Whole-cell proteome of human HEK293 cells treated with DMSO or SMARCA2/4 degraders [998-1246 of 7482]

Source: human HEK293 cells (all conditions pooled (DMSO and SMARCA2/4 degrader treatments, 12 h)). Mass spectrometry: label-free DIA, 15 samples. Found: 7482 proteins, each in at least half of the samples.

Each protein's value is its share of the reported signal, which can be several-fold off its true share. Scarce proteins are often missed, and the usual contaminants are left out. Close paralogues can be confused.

EIF3H Eukaryotic translation initiation factor 3 subunit H [O15372] — 0.018%
CSNK2B Casein kinase II subunit beta [P67870] — 0.018%
PRPF6 Pre-mRNA-processing factor 6 [O94906] — 0.018%
MRPL58 Large ribosomal subunit protein mL62 [Q14197] — 0.018%
FH Fumarate hydratase, mitochondrial [P07954] — 0.018%
MRPS5 Small ribosomal subunit protein uS5m [P82675] — 0.018%
MCM5 DNA replication licensing factor MCM5 [P33992] — 0.018%
OCLN Occludin [Q16625] — 0.018%
EIF3K Eukaryotic translation initiation factor 3 subunit K [Q9UBQ5] — 0.018%
PTGES3 Prostaglandin E synthase 3 [Q15185] — 0.018%
EDC4 Enhancer of mRNA-decapping protein 4 [Q6P2E9] — 0.018%
TPP1 Tripeptidyl-peptidase 1 [O14773] — 0.018%
RRP12 RRP12-like protein [Q5JTH9] — 0.018%
CSNK2A1 Casein kinase II subunit alpha [P68400] — 0.018%
KARS1 Lysine--tRNA ligase [Q15046] — 0.018%
TOMM70 Mitochondrial import receptor subunit TOM70 [O94826] — 0.018%
ACTBL2 Beta-actin-like protein 2 [Q562R1] — 0.018%
AKR1B1 Aldo-keto reductase family 1 member B1 [P15121] — 0.018%
FARSB Phenylalanine--tRNA ligase beta subunit [Q9NSD9] — 0.018%
NPC2 NPC intracellular cholesterol transporter 2 [P61916] — 0.018%
ERMP1 Endoplasmic reticulum metallopeptidase 1 [Q7Z2K6] — 0.018%
XRN2 5'-3' exoribonuclease 2 [Q9H0D6] — 0.018%
GSPT1 Eukaryotic peptide chain release factor GTP-binding subunit ERF3A [P15170] — 0.018%
LSM7 U6 snRNA-associated Sm-like protein LSm7 [Q9UK45] — 0.018%
JUP Junction plakoglobin [P14923] — 0.018%
DCAKD Dephospho-CoA kinase domain-containing protein [Q8WVC6] — 0.018%
SNRPB2 U2 small nuclear ribonucleoprotein B'' [P08579] — 0.018%
MDC1 Mediator of DNA damage checkpoint protein 1 [Q14676] — 0.018%
KRAS GTPase KRas [P01116] — 0.018%
LSM4 U6 snRNA-associated Sm-like protein LSm4 [Q9Y4Z0] — 0.018%
ACOT9 Acyl-coenzyme A thioesterase 9, mitochondrial [Q9Y305] — 0.018%
EIF3D Eukaryotic translation initiation factor 3 subunit D [O15371] — 0.018%
FDXR NADPH:adrenodoxin oxidoreductase, mitochondrial [P22570] — 0.018%
EMC7 Endoplasmic reticulum membrane protein complex subunit 7 [Q9NPA0] — 0.018%
GNS N-acetylglucosamine-6-sulfatase [P15586] — 0.018%
EIF3B Eukaryotic translation initiation factor 3 subunit B [P55884] — 0.018%
DHX30 ATP-dependent RNA helicase DHX30 [Q7L2E3] — 0.018%
MRPL46 Large ribosomal subunit protein mL46 [Q9H2W6] — 0.018%
CLPB Mitochondrial disaggregase [Q9H078] — 0.018%
OXA1L Mitochondrial inner membrane protein OXA1L [Q15070] — 0.018%
FSIP2 Fibrous sheath-interacting protein 2 [Q5CZC0] — 0.018%, seen in 14 of 15
FAM3C Protein FAM3C [Q92520] — 0.018%
USP39 Ubiquitin carboxyl-terminal hydrolase 39 [Q53GS9] — 0.018%
CLCC1 Chloride channel CLIC-like protein 1 [Q96S66] — 0.018%
MRPS23 Small ribosomal subunit protein mS23 [Q9Y3D9] — 0.018%
GLS2 Glutaminase liver isoform, mitochondrial [Q9UI32] — 0.018%
ATXN2L Ataxin-2-like protein [Q8WWM7] — 0.018%
NDUFV1 NADH dehydrogenase [ubiquinone] flavoprotein 1, mitochondrial [P49821] — 0.018%
ATP6V1B2 V-type proton ATPase subunit B, brain isoform [P21281] — 0.018%
DNAJC8 DnaJ homolog subfamily C member 8 [O75937] — 0.018%
DSP Desmoplakin [P15924] — 0.018%
DSG2 Desmoglein-2 [Q14126] — 0.018%
MRPS31 Small ribosomal subunit protein mS31 [Q92665] — 0.018%
ORMDL2 ORM1-like protein 2 [Q53FV1] — 0.018%
GSTK1 Glutathione S-transferase kappa 1 [Q9Y2Q3] — 0.018%
SRP68 Signal recognition particle subunit SRP68 [Q9UHB9] — 0.018%
IGF2R Cation-independent mannose-6-phosphate receptor [P11717] — 0.018%
OLA1 Obg-like ATPase 1 [Q9NTK5] — 0.018%
AP2A1 AP-2 complex subunit alpha-1 [O95782] — 0.018%
ACTR1A Alpha-centractin [P61163] — 0.018%
TPM1 Tropomyosin alpha-1 chain [P09493] — 0.017%
MRPS18A Large ribosomal subunit protein mL66 [Q9NVS2] — 0.017%
NUTF2 Nuclear transport factor 2 [P61970] — 0.017%
TXNDC17 Thioredoxin domain-containing protein 17 [Q9BRA2] — 0.017%
GLOD4 Glyoxalase domain-containing protein 4 [Q9HC38] — 0.017%
SLC2A1 Solute carrier family 2, facilitated glucose transporter member 1 [P11166] — 0.017%, seen in 14 of 15
NUP50 Nuclear pore complex protein Nup50 [Q9UKX7] — 0.017%
TMEM11 Transmembrane protein 11, mitochondrial [P17152] — 0.017%
POLD1 DNA polymerase delta catalytic subunit [P28340] — 0.017%
PTCD3 Small ribosomal subunit protein mS39 [Q96EY7] — 0.017%
ZYX Zyxin [Q15942] — 0.017%
GLG1 Golgi apparatus protein 1 [Q92896] — 0.017%
PSMD14 26S proteasome non-ATPase regulatory subunit 14 [O00487] — 0.017%
SPCS2 Signal peptidase complex subunit 2 [Q15005] — 0.017%
GNB1 Guanine nucleotide-binding protein G(I)/G(S)/G(T) subunit beta-1 [P62873] — 0.017%
RPS29 Small ribosomal subunit protein uS14 [P62273] — 0.017%
CCDC47 PAT complex subunit CCDC47 [Q96A33] — 0.017%
INO80 Chromatin-remodeling ATPase INO80 [Q9ULG1] — 0.017%
SUGP2 SURP and G-patch domain-containing protein 2 [Q8IX01] — 0.017%
PSMD13 26S proteasome non-ATPase regulatory subunit 13 [Q9UNM6] — 0.017%
IPO7 Importin-7 [O95373] — 0.017%
ATP6AP1 V-type proton ATPase subunit S1 [Q15904] — 0.017%
MTA2 Metastasis-associated protein MTA2 [O94776] — 0.017%
NOC2L Nucleolar complex protein 2 homolog [Q9Y3T9] — 0.017%
SON Protein SON [P18583] — 0.017%
COPG2 Coatomer subunit gamma-2 [Q9UBF2] — 0.017%
CYB5A Cytochrome b5 [P00167] — 0.017%
DDX50 ATP-dependent RNA helicase DDX50 [Q9BQ39] — 0.017%
NDUFS4 NADH dehydrogenase [ubiquinone] iron-sulfur protein 4, mitochondrial [O43181] — 0.017%
ETF1 Eukaryotic peptide chain release factor subunit 1 [P62495] — 0.017%
GNAI3 Guanine nucleotide-binding protein G(i) subunit alpha-3 [P08754] — 0.017%
S100A10 Protein S100-A10 [P60903] — 0.017%
MAGT1 Dolichyl-diphosphooligosaccharide--protein glycosyltransferase subunit MAGT1 [Q9H0U3] — 0.017%
PEX14 Peroxisomal membrane protein PEX14 [O75381] — 0.017%
MTX2 Metaxin-2 [O75431] — 0.017%
AIMP1 Aminoacyl tRNA synthase complex-interacting multifunctional protein 1 [Q12904] — 0.017%
WBP11 WW domain-binding protein 11 [Q9Y2W2] — 0.017%
TMEM230 Transmembrane protein 230 [Q96A57] — 0.017%
TXNL1 Thioredoxin-like protein 1 [O43396] — 0.017%
NUCB1 Nucleobindin-1 [Q02818] — 0.017%
MRPS18B Small ribosomal subunit protein mS40 [Q9Y676] — 0.017%
HARS1 Histidine--tRNA ligase, cytoplasmic [P12081] — 0.017%
ATIC Bifunctional purine biosynthesis protein ATIC [P31939] — 0.017%
TES Testin [Q9UGI8] — 0.017%
DDX52 Probable ATP-dependent RNA helicase DDX52 [Q9Y2R4] — 0.017%
MRPL54 Large ribosomal subunit protein mL54 [Q6P161] — 0.017%
CNDP2 Cytosolic non-specific dipeptidase [Q96KP4] — 0.016%
SLC35A4 SLC35A4 upstream open reading frame protein [L0R6Q1] — 0.016%
DERL1 Derlin-1 [Q9BUN8] — 0.016%
GTPBP4 GTP-binding protein 4 [Q9BZE4] — 0.016%
STRAP Serine-threonine kinase receptor-associated protein [Q9Y3F4] — 0.016%
MRPL22 Large ribosomal subunit protein uL22m [Q9NWU5] — 0.016%
CDH2 Cadherin-2 [P19022] — 0.016%
MRPL15 Large ribosomal subunit protein uL15m [Q9P015] — 0.016%
RANBP2 E3 SUMO-protein ligase RanBP2 [P49792] — 0.016%
ADRM1 Proteasomal ubiquitin receptor ADRM1 [Q16186] — 0.016%
CERS2 Ceramide synthase 2 [Q96G23] — 0.016%
SNRNP40 U5 small nuclear ribonucleoprotein 40 kDa protein [Q96DI7] — 0.016%
LSR Lipolysis-stimulated lipoprotein receptor [Q86X29] — 0.016%
SRPRA Signal recognition particle receptor subunit alpha [P08240] — 0.016%
XPNPEP3 Xaa-Pro aminopeptidase 3 [Q9NQH7] — 0.016%
PSMD1 26S proteasome non-ATPase regulatory subunit 1 [Q99460] — 0.016%
FDPS Farnesyl pyrophosphate synthase [P14324] — 0.016%
PTK7 Inactive tyrosine-protein kinase 7 [Q13308] — 0.016%
RDX Radixin [P35241] — 0.016%
NUP98 Nuclear pore complex protein Nup98-Nup96 [P52948] — 0.016%
CYB5R1 NADH-cytochrome b5 reductase 1 [Q9UHQ9] — 0.016%
EIF2S2 Eukaryotic translation initiation factor 2 subunit 2 [P20042] — 0.016%
MRPL47 Large ribosomal subunit protein uL29m [Q9HD33] — 0.016%
P3H1 Prolyl 3-hydroxylase 1 [Q32P28] — 0.016%
TBRG4 FAST kinase domain-containing protein 4 [Q969Z0] — 0.016%
AK4 Adenylate kinase 4, mitochondrial [P27144] — 0.016%
NUP133 Nuclear pore complex protein Nup133 [Q8WUM0] — 0.016%
COPZ1 Coatomer subunit zeta-1 [P61923] — 0.016%
AASS Alpha-aminoadipic semialdehyde synthase, mitochondrial [Q9UDR5] — 0.016%
CELF1 CUGBP Elav-like family member 1 [Q92879] — 0.016%
LTA4H Leukotriene A-4 hydrolase [P09960] — 0.016%
NECTIN2 Nectin-2 [Q92692] — 0.016%
MYEF2 Myelin expression factor 2 [Q9P2K5] — 0.016%
AGPAT1 1-acyl-sn-glycerol-3-phosphate acyltransferase alpha [Q99943] — 0.016%
TRMT10C tRNA methyltransferase 10 homolog C [Q7L0Y3] — 0.016%
RPL37A Large ribosomal subunit protein eL43 [P61513] — 0.016%
ALCAM CD166 antigen [Q13740] — 0.016%
PSMA3 Proteasome subunit alpha type-3 [P25788] — 0.016%
BRIX1 Ribosome biogenesis protein BRX1 homolog [Q8TDN6] — 0.016%
ANXA4 Annexin A4 [P09525] — 0.016%
TOP2A DNA topoisomerase 2-alpha [P11388] — 0.016%
AARS2 Alanine--tRNA ligase, mitochondrial [Q5JTZ9] — 0.016%
MRPL27 Large ribosomal subunit protein bL27m [Q9P0M9] — 0.016%
NPC1 NPC intracellular cholesterol transporter 1 [O15118] — 0.016%
RAB5A Ras-related protein Rab-5A [P20339] — 0.016%
GFM1 Elongation factor G, mitochondrial [Q96RP9] — 0.016%
NPTN Neuroplastin [Q9Y639] — 0.016%
CAPNS1 Calpain small subunit 1 [P04632] — 0.016%
CBX1 Chromobox protein homolog 1 [P83916] — 0.016%
MCCC2 Methylcrotonoyl-CoA carboxylase beta chain, mitochondrial [Q9HCC0] — 0.016%
CD2BP2 CD2 antigen cytoplasmic tail-binding protein 2 [O95400] — 0.016%
NDUFA11 NADH dehydrogenase [ubiquinone] 1 alpha subcomplex subunit 11 [Q86Y39] — 0.016%
ACTR3 Actin-related protein 3 [P61158] — 0.016%
P4HA2 Prolyl 4-hydroxylase subunit alpha-2 [O15460] — 0.016%
ARGLU1 Arginine and glutamate-rich protein 1 [Q9NWB6] — 0.016%
CKAP5 Cytoskeleton-associated protein 5 [Q14008] — 0.016%
ACTL6A Actin-like protein 6A [O96019] — 0.016%
CCDC124 Coiled-coil domain-containing protein 124 [Q96CT7] — 0.016%
PRMT5 Protein arginine N-methyltransferase 5 [O14744] — 0.016%
NUP153 Nuclear pore complex protein Nup153 [P49790] — 0.016%
CD63 CD63 antigen [P08962] — 0.016%
IPO5 Importin-5 [O00410] — 0.016%
ACTR2 Actin-related protein 2 [P61160] — 0.016%
CLPX ATP-dependent clpX-like chaperone, mitochondrial [O76031] — 0.015%
SMARCC2 SWI/SNF complex subunit SMARCC2 [Q8TAQ2] — 0.015%
VAPB Vesicle-associated membrane protein-associated protein B/C [O95292] — 0.015%
PDHX Pyruvate dehydrogenase protein X component, mitochondrial [O00330] — 0.015%
RNMT mRNA cap guanine-N(7) methyltransferase [O43148] — 0.015%
FKBP1A Peptidyl-prolyl cis-trans isomerase FKBP1A [P62942] — 0.015%
PSMB2 Proteasome subunit beta type-2 [P49721] — 0.015%
MCM3 DNA replication licensing factor MCM3 [P25205] — 0.015%
TM9SF4 Transmembrane 9 superfamily member 4 [Q92544] — 0.015%
MRRF Ribosome-recycling factor, mitochondrial [Q96E11] — 0.015%
PAM16 Mitochondrial import inner membrane translocase subunit TIM16 [Q9Y3D7] — 0.015%
ERGIC3 Endoplasmic reticulum-Golgi intermediate compartment protein 3 [Q9Y282] — 0.015%
LEMD2 LEM domain-containing protein 2 [Q8NC56] — 0.015%
DRG1 Developmentally-regulated GTP-binding protein 1 [Q9Y295] — 0.015%
TMEM214 Transmembrane protein 214 [Q6NUQ4] — 0.015%
CAT Catalase [P04040] — 0.015%
RMDN3 Regulator of microtubule dynamics protein 3 [Q96TC7] — 0.015%
XAB2 Pre-mRNA-splicing factor SYF1 [Q9HCS7] — 0.015%
OSBPL8 Oxysterol-binding protein-related protein 8 [Q9BZF1] — 0.015%
AAAS Aladin [Q9NRG9] — 0.015%
PSMD11 26S proteasome non-ATPase regulatory subunit 11 [O00231] — 0.015%
FHL1 Four and a half LIM domains protein 1 [Q13642] — 0.015%
TLN1 Talin-1 [Q9Y490] — 0.015%
MRPL41 Large ribosomal subunit protein mL41 [Q8IXM3] — 0.015%
MTREX Exosome RNA helicase MTR4 [P42285] — 0.015%
MPST 3-mercaptopyruvate sulfurtransferase [P25325] — 0.015%
SNRPF Small nuclear ribonucleoprotein F [P62306] — 0.015%
SERPINB6 Serpin B6 [P35237] — 0.015%
TMEM65 Transmembrane protein 65 [Q6PI78] — 0.015%
RPL37 Large ribosomal subunit protein eL37 [P61927] — 0.015%
GLA Alpha-galactosidase A [P06280] — 0.015%
NOP58 Nucleolar protein 58 [Q9Y2X3] — 0.015%
MRPL13 Large ribosomal subunit protein uL13m [Q9BYD1] — 0.015%
H2AZ1/H2AZ2 Histone H2A.Z [P0C0S5] — 0.015%, seen in 14 of 15
DDX39A ATP-dependent RNA helicase DDX39A [O00148] — 0.015%
VPS26A Vacuolar protein sorting-associated protein 26A [O75436] — 0.015%
CYP51A1 Lanosterol 14-alpha demethylase [Q16850] — 0.015%
UBL5 Ubiquitin-like protein 5 [Q9BZL1] — 0.015%
USP9X Ubiquitin carboxyl-terminal hydrolase 9X [Q93008] — 0.015%
MTX1 Metaxin-1 [Q13505] — 0.015%
SRP72 Signal recognition particle subunit SRP72 [O76094] — 0.015%
DCXR L-xylulose reductase [Q7Z4W1] — 0.015%
EI24 Etoposide-induced protein 2.4 homolog [O14681] — 0.015%
CHERP Calcium homeostasis endoplasmic reticulum protein [Q8IWX8] — 0.015%
SYPL1 Synaptophysin-like protein 1 [Q16563] — 0.015%
NCAM1 Neural cell adhesion molecule 1 [P13591] — 0.015%
MRPS11 Small ribosomal subunit protein uS11m [P82912] — 0.015%
SLC30A1 Proton-coupled zinc antiporter SLC30A1 [Q9Y6M5] — 0.015%
PLOD1 Procollagen-lysine,2-oxoglutarate 5-dioxygenase 1 [Q02809] — 0.015%
ARPC2 Actin-related protein 2/3 complex subunit 2 [O15144] — 0.015%
MRPS15 Small ribosomal subunit protein uS15m [P82914] — 0.015%
VARS1 Valine--tRNA ligase [P26640] — 0.015%
FECH Ferrochelatase, mitochondrial [P22830] — 0.015%
MANF Mesencephalic astrocyte-derived neurotrophic factor [P55145] — 0.015%
HPRT1 Hypoxanthine-guanine phosphoribosyltransferase [P00492] — 0.015%
JAM3 Junctional adhesion molecule C [Q9BX67] — 0.015%
PRPS2 Ribose-phosphate pyrophosphokinase 2 [P11908] — 0.015%
MRPL44 Large ribosomal subunit protein mL44 [Q9H9J2] — 0.015%
ARL6IP5 PRA1 family protein 3 [O75915] — 0.015%
DAP3 Small ribosomal subunit protein mS29 [P51398] — 0.015%
DYNC1H1 Cytoplasmic dynein 1 heavy chain 1 [Q14204] — 0.015%
CALD1 Caldesmon [Q05682] — 0.015%
LAMTOR3 Ragulator complex protein LAMTOR3 [Q9UHA4] — 0.015%
MEAF6 Chromatin modification-related protein MEAF6 [Q9HAF1] — 0.015%
GCN1 Stalled ribosome sensor GCN1 [Q92616] — 0.015%
RHOT2 Mitochondrial Rho GTPase 2 [Q8IXI1] — 0.015%
ABCB7 Iron-sulfur clusters transporter ABCB7, mitochondrial [O75027] — 0.015%
DNAJA3 DnaJ homolog subfamily A member 3, mitochondrial [Q96EY1] — 0.015%
DIABLO Diablo IAP-binding mitochondrial protein [Q9NR28] — 0.015%
PRPF3 U4/U6 small nuclear ribonucleoprotein Prp3 [O43395] — 0.015%
SSR3 Translocon-associated protein subunit gamma [Q9UNL2] — 0.015%
DKC1 H/ACA ribonucleoprotein complex subunit DKC1 [O60832] — 0.015%
MRPL24 Large ribosomal subunit protein uL24m [Q96A35] — 0.015%
KPNA6 Importin subunit alpha-7 [O60684] — 0.015%
PNO1 RNA-binding protein PNO1 [Q9NRX1] — 0.015%
AHSA1 Activator of 90 kDa heat shock protein ATPase homolog 1 [O95433] — 0.015%
PDCD6IP Programmed cell death 6-interacting protein [Q8WUM4] — 0.015%
MRPL23 Large ribosomal subunit protein uL23m [Q16540] — 0.015%
PHF6 PHD finger protein 6 [Q8IWS0] — 0.015%
DDX46 Probable ATP-dependent RNA helicase DDX46 [Q7L014] — 0.015%